# Mus musculus NADH dehydrogenase [ubiquinone] 1 alpha subcomplex subunit 13 (Ndufa13) [Q9ERS2] (entries 1 to 247 of 494)

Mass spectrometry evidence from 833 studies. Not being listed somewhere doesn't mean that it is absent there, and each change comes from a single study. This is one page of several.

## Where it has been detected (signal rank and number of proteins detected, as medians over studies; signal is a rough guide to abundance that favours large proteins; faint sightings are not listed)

right atrium  #150 of 5500 (2 studies, 35 to 270)
primary neurons  #200 of 9200 (1 study)
left atrium  #150 of 5300 (2 studies, 40 to 270)
adipose tissue  #170 of 6500 (1 study)
kidney tubules  #200 of 6100 (2 studies, 140 to 250)
left ventricle  #180 of 4700 (6 studies, 41 to 390)
heart  #150 of 3300 (39 studies, middle half 110 to 220)
stomach  #230 of 7700 (3 studies, 180 to 630)
cardiomyocytes  #110 of 1600 (4 studies, 90 to 310)
right ventricle  #200 of 4800 (4 studies, 42 to 240)
brown adipose tissue  #180 of 3800 (12 studies, middle half 130 to 230)
cerebral microvessels  #150 of 2300 (1 study)
heart infarct border zone  #180 of 2900 (1 study)
dentate gyrus  #210 of 3800 (2 studies, 190 to 230)
astrocytes  #280 of 6800 (2 studies, 140 to 430)
hypothalamus  #230 of 3900 (9 studies, middle half 190 to 330)
sperm  #240 of 4200 (3 studies, 190 to 940)
gastrocnemius muscle  #200 of 2700 (7 studies, 76 to 480)
skeletal muscle fibers  #150 of 1500 (3 studies, 120 to 170)
soleus muscle  #200 of 2700 (9 studies, middle half 130 to 380)
heart left ventricle  #200 of 2500 (8 studies, middle half 180 to 380)
hippocampal neurons  #350 of 7300 (2 studies, 140 to 550)
triceps brachii muscle  #190 of 2000 (1 study)
quadriceps muscle  #240 of 3100 (3 studies, 73 to 540)
small intestine  #340 of 6000 (2 studies, 330 to 350)
diaphragm  #350 of 6100 (1 study)
dorsal root ganglion  #400 of 7900 (3 studies, 330 to 450)
brainstem  #310 of 5000 (2 studies, 250 to 380)
corpus callosum  #330 of 5100 (2 studies, 210 to 460)
intestinal epithelial cells  #400 of 7300 (1 study)
intestinal smooth muscle  #150 of 960 (1 study)
brain endothelial cells  #330 of 4900 (4 studies, 110 to 580)
aortic root  #240 of 2400 (1 study)
gastric epithelial cells  #320 of 4400 (1 study)
cardiac outflow tract  #390 of 6200 (1 study)
skeletal muscle  #280 of 3200 (17 studies, middle half 200 to 450)
Purkinje cells  #260 of 2600 (1 study)
large intestine  #430 of 7300 (1 study)
hippocampal CA pyramidal cell layer  #310 of 3800 (1 study)
liver-recruited macrophages  #350 of 4600 (1 study)
dentate gyrus granule cell layer  #320 of 3700 (1 study)
extensor digitorum longus muscle  #310 of 3400 (2 studies, 170 to 440)
gonadal adipose tissue  #430 of 6400 (1 study)
ventral tegmental area  #340 of 3200 (1 study)
kidney  #420 of 4800 (28 studies, middle half 280 to 560)
tibialis anterior muscle  #280 of 1900 (4 studies, 100 to 340)
cerebral cortex  #440 of 4500 (15 studies, middle half 430 to 650)
prefrontal cortex  #490 of 5600 (4 studies, 370 to 1800)
splenic red pulp macrophages  #520 of 6400 (1 study)
olfactory bulb  #400 of 3600 (3 studies, 380 to 410)
small intestine epithelium  #430 of 4200 (2 studies, 380 to 480)
primary hepatocytes  #470 of 4900 (2 studies, 230 to 700)
C2C12 myotubes  #430 of 3700 (4 studies, 210 to 710)
hippocampus  #450 of 4100 (47 studies, middle half 300 to 630)
frontal cortex  #470 of 4200 (3 studies, 390 to 670)
peritoneal macrophages  #590 of 6800 (1 study)
cone photoreceptors  #240 of 1100 (1 study)
cecal submucosal edema  #340 of 2100 (1 study)
cerebellum  #440 of 3500 (12 studies, middle half 240 to 510)
brain  #540 of 5000 (42 studies, middle half 300 to 1100)
muscle  #450 of 3500 (3 studies, 300 to 530)
ovary  #650 of 6900 (2 studies, 560 to 740)
hepatocytes  #490 of 3900 (5 studies, 190 to 1600)
subcutaneous white adipose tissue  #620 of 6100 (3 studies, 420 to 630)
pancreatic islets  #590 of 5500 (7 studies, 300 to 900)
neural retina  #630 of 6200 (2 studies, 530 to 720)
intestinal villus  #250 of 1000 (1 study)
distal colon  #620 of 6000 (1 study)
circle of Willis  #500 of 4000 (1 study)
striatum  #560 of 4700 (11 studies, middle half 460 to 790)
Y1 cells  #480 of 3400 (1 study)
proximal colon  #640 of 5900 (1 study)
thoracic aorta  #550 of 4400 (2 studies, 390 to 710)
hematopoietic progenitor cells  #680 of 6600 (1 study)
intestine  #760 of 7800 (2 studies)
MIN6 cells  #650 of 5600 (2 studies, 450 to 850)
medial prefrontal cortex  #420 of 2400 (1 study)
pancreatic epithelial cells  #640 of 5400 (1 study)
spinal cord  #500 of 3300 (6 studies, 220 to 1800)
intestinal crypt (Paneth cell-enriched)  #280 of 1000 (1 study)
jejunum  #660 of 5400 (3 studies, 360 to 1600)
microglia  #690 of 6000 (9 studies, middle half 440 to 1200)
subcutaneous adipose tissue  #720 of 6200 (2 studies, 360 to 1100)
intestinal crypts  #570 of 3800 (2 studies, 100 to 1000)
inhibitory forebrain neurons  #570 of 3800 (1 study)
neuroblastoma tumor  #840 of 8200 (2 studies, 540 to 1100)
mixed forebrain culture  #540 of 3300 (1 study)
thymus  #850 of 7800 (3 studies, 830 to 950)
paw skin  #810 of 6900 (2 studies, 730 to 880)
late 2-cell embryo  #710 of 5200 (2 studies, 580 to 840)
glomerulus  #640 of 4200 (5 studies, 560 to 1700)
mini-oocytes  #770 of 6000 (1 study)
sciatic nerve  #800 of 6400 (5 studies, 490 to 1500)
cortical neurons  #700 of 4900 (9 studies, middle half 420 to 1300)
kidney cortex  #410 of 1700 (1 study)
cortical cultures  #660 of 4200 (1 study)
motor cortex  #460 of 2100 (1 study)
late 1-cell embryo  #740 of 5200 (2 studies, 580 to 910)
C2C12 cells  #800 of 6100 (2 studies, 490 to 1100)
hepatoma cells  #970 of 8600 (1 study)
cortical cultures (Mus musculus with Human alphaherpesvirus 1)  #670 of 4100 (1 study)
glomeruli  #1000 of 9700 (1 study)
lens fiber cells  #510 of 2300 (1 study)
KP-1 cells  #640 of 3600 (1 study)
primary myoblasts  #760 of 5000 (2 studies, 320 to 1200)
liver  #750 of 4800 (90 studies, middle half 480 to 920)
cortex  #630 of 3400 (4 studies, 160 to 760)
MII oocytes  #800 of 5200 (2 studies, 560 to 1000)
ileum  #660 of 3600 (2 studies, 560 to 760)
pancreas  #920 of 7000 (3 studies, 620 to 1300)
retina  #610 of 3000 (16 studies, middle half 460 to 1200)
thalamus  #800 of 5200 (2 studies, 550 to 1100)
gonadal white adipocytes  #970 of 7600 (1 study)
embryonic cerebral cortex  #880 of 6200 (2 studies, 730 to 1000)
cultured microglia  #970 of 7000 (1 study)
calvarial osteoblasts  #810 of 4800 (1 study)
spleen  #1000 of 7500 (9 studies, middle half 710 to 1500)
visceral adipose tissue  #940 of 6300 (2 studies, 450 to 1400)
pelvis  #940 of 6100 (1 study)
kidney glomerulus  #1100 of 8800 (1 study)
calvaria  #830 of 4600 (1 study)
kidney (Mus musculus with Mouse kidney parvovirus)  #570 of 2100 (1 study)
KPK cells  #760 of 3700 (1 study)
IMG microglial cells  #1100 of 7700 (2 studies, 880 to 1400)
back skin  #770 of 3600 (1 study)
germinal vesicle oocytes  #790 of 3800 (2 studies, 710 to 870)
muscle stem cells  #990 of 5900 (2 studies, 640 to 1300)
GT1-7 cells  #800 of 3700 (1 study)
aorta  #780 of 3600 (5 studies, 240 to 970)
marginal zone B cells  #920 of 4900 (1 study)
ventral mesencephalon  #500 of 1500 (1 study)
splenic marginal zone B cells  #920 of 4900 (1 study)
osteoclasts  #770 of 3400 (1 study)
epididymal white adipose tissue  #930 of 4800 (5 studies, 690 to 1300)
back skin dermis  #590 of 1900 (1 study)
femur  #1100 of 6200 (1 study)
medial forebrain bundle  #520 of 1500 (1 study)
Paneth cells  #930 of 4600 (1 study)
aortic arch  #610 of 1900 (2 studies, 580 to 640)
spinal cord macrophages  #1300 of 8400 (1 study)
forearm bone  #1100 of 6400 (1 study)
Paneth cells (Mus musculus with Salmonella enterica)  #950 of 4600 (1 study)
γδT17 cells  #1100 of 6100 (1 study)
lung  #1100 of 5700 (18 studies, middle half 890 to 1600)
round spermatids  #1100 of 6100 (2 studies, 1000 to 1200)
caudate putamen  #550 of 1500 (1 study)
reticulocytes  #640 of 2000 (1 study)
ear dermis  #640 of 2000 (1 study)
blastocyst  #960 of 4300 (4 studies, 560 to 2100)
J774A.1 cells  #1100 of 5900 (1 study)
colon epithelial cells  #1000 of 4700 (5 studies, 360 to 2600)
alveolar macrophages  #940 of 4000 (1 study)
cortical thymic epithelial cells  #820 of 2900 (1 study)
cortical GFP-negative cells  #950 of 3900 (2 studies, 880 to 1000)
bone marrow inflammatory monocytes  #1200 of 6700 (1 study)
rectus femoris muscle  #790 of 2700 (1 study)
colon  #900 of 3400 (11 studies, middle half 810 to 1100)
CD8+ T cells  #1300 of 6600 (13 studies, middle half 740 to 1800)
muscle-tendon junction  #920 of 3400 (1 study)
colon absorptive progenitor cells  #640 of 1600 (1 study)
colon enterocytes  #610 of 1500 (1 study)
prostate  #880 of 3100 (2 studies, 740 to 1000)
morula  #910 of 3300 (3 studies, 780 to 1300)
spinal cord stem cell cultures  #1100 of 4900 (1 study)
cortico-hippocampal neurons  #990 of 3800 (1 study)
Neuro-2a cells  #1200 of 5200 (4 studies, 670 to 2300)
EpH4 cells  #690 of 1800 (1 study)
bone marrow  #1100 of 4400 (4 studies, 640 to 1500)
superior mesenteric artery  #800 of 2400 (1 study)
intestinal organoids  #1100 of 4600 (3 studies, 430 to 1200)
submandibular gland  #1000 of 3900 (1 study)
nucleus accumbens  #690 of 1700 (4 studies, 320 to 2100)
3T3-L1 adipocytes  #920 of 3000 (1 study)
RAW264.7 cells  #1200 of 5100 (4 studies, 1000 to 1500)
colon epithelium (Mus musculus with Citrobacter rodentium)  #1300 of 6300 (1 study)
somites  #1500 of 7500 (1 study)
Hoxb8 progenitor cells  #1200 of 4800 (1 study)
pancreatic cancer organoids  #1200 of 5100 (1 study)
flexor digitorum brevis muscle  #720 of 1700 (1 study)
hippocampal slice culture  #740 of 1800 (1 study)
BV-2 cells  #1400 of 6100 (4 studies, 700 to 2300)
small cell lung cancer cells  #1300 of 5700 (1 study)
neural stem cells  #1100 of 4000 (3 studies, 1100 to 1800)
spleen B cells  #1400 of 5900 (2 studies, 1300 to 1400)
ileum (Mus musculus with Schistosoma mansoni)  #580 of 1100 (1 study)
oocytes and preimplantation embryos  #920 of 2600 (1 study)
CD4+ T cells  #1400 of 6100 (9 studies, middle half 1200 to 2200)
Hoxb8-derived macrophages  #1300 of 5100 (2 studies, 240 to 2400)
testis  #1300 of 5200 (9 studies, middle half 550 to 1600)
oocytes  #1100 of 3600 (5 studies, 190 to 1800)
mesangial cells  #1100 of 3500 (1 study)
lens  #1000 of 3100 (2 studies, 770 to 1300)
fetal liver HSPCs  #1100 of 3800 (1 study)
blood myeloid cells  #1500 of 6000 (1 study)
embryo  #1400 of 5400 (2 studies, 900 to 1900)
peritoneal mast cells  #1300 of 4700 (1 study)
Hepa 1-6 cells  #1500 of 6100 (2 studies, 1400 to 1600)
cultured hippocampal neurons  #1300 of 4400 (1 study)
colon crypt stem cells  #780 of 1600 (1 study)
pancreatic cancer cells  #1600 of 7100 (1 study)
anterior presomitic mesoderm  #1700 of 7500 (1 study)
bone marrow-derived macrophages  #1600 of 6200 (8 studies, middle half 1100 to 2200)
leukemia stem cells  #1600 of 6100 (2 studies, 1200 to 1900)
embryonic fibroblasts  #1400 of 5300 (24 studies, middle half 1000 to 2400)
full-grown oocytes  #1100 of 3200 (2 studies, 920 to 1400)
skin  #1100 of 2600 (4 studies, 940 to 1700)
peritoneal exudate cells  #1400 of 4700 (1 study)
1-cell embryo  #810 of 1500 (1 study)
rod photoreceptors  #670 of 1100 (1 study)
spermatogonia  #1600 of 5900 (2 studies, 1500 to 1700)
cecum  #1300 of 4200 (1 study)
activated B cells  #1900 of 7800 (2 studies, 1600 to 2100)
metaphase II oocytes  #860 of 1600 (1 study)
posterior presomitic mesoderm  #1800 of 7400 (1 study)
colon (Mus musculus with Citrobacter rodentium)  #1500 of 4700 (1 study)
bone marrow pro/pre-B cells  #1400 of 4200 (1 study)
spermatocytes  #1800 of 7000 (1 study)
sublingual gland  #1400 of 3900 (1 study)
pulmonary artery smooth muscle cells  #1000 of 2200 (1 study)
Th2 cells  #1900 of 7200 (2 studies, 1300 to 2400)
podocytes  #1300 of 3500 (1 study)
forepaw  #1300 of 3500 (1 study)
tail tendon  #1100 of 2300 (1 study)
bone marrow-derived dendritic cells  #1200 of 2900 (2 studies)
cytotoxic T cells  #1800 of 6600 (5 studies, 1600 to 2400)
fibroblasts  #1900 of 6400 (2 studies, 1600 to 2100)
preosteoclasts  #1700 of 5600 (1 study)
MutuDC cells  #1900 of 6400 (1 study)
Ba/F3 cells  #1700 of 5300 (2 studies, 1500 to 1900)
8-cell embryo  #1200 of 2400 (3 studies, 820 to 1600)
alveolar type 2 cells  #1500 of 3700 (1 study)
suprachiasmatic nucleus  #930 of 1500 (1 study)
spinal cord neural stem cells  #1800 of 5400 (1 study)
immortalized macrophages  #1700 of 4900 (1 study)
4-cell embryo  #1100 of 2000 (3 studies, 960 to 1400)
macrophages  #1800 of 5500 (2 studies, 1100 to 2500)
bone marrow monocytes  #1600 of 4100 (1 study)
granulosa cells  #1400 of 3200 (1 study)
LM3 cells  #1900 of 5800 (1 study)
bEnd.3 cells  #1800 of 5300 (2 studies, 1500 to 2100)
head  #1900 of 5800 (1 study)
embryonic stem cells  #1800 of 5000 (23 studies, middle half 1400 to 2300)
cardiac endothelial cells  #1200 of 2100 (1 study)
bone marrow-derived dendritic cells (Mus musculus with Murine coronavirus)  #1300 of 2600 (1 study)
preCFU-E bone marrow progenitors  #1700 of 4400 (1 study)
NCU10K cells  #1500 of 3600 (1 study)
glomerular endothelial cells  #1600 of 4000 (1 study)